# Pherophorin domain-containing protein (CHLRE_17g710300v5), Chlamydomonas reinhardtii

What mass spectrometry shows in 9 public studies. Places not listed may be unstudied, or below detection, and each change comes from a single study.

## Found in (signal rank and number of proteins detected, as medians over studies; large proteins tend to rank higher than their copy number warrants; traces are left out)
  cultured cells: rank 1000 of 3400 (5 studies, 430 to 3300)

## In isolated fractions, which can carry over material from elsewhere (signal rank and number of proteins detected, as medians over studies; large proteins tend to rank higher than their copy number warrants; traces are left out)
  cultured cells, extracellular vesicles: rank 89 of 1400 (1 study)
  cilia: rank 120 of 1100 (1 study)
  cultured cells, cilia: rank 240 of 820 (1 study)
  cultured cells, thylakoids: rank 560 of 2200 (1 study)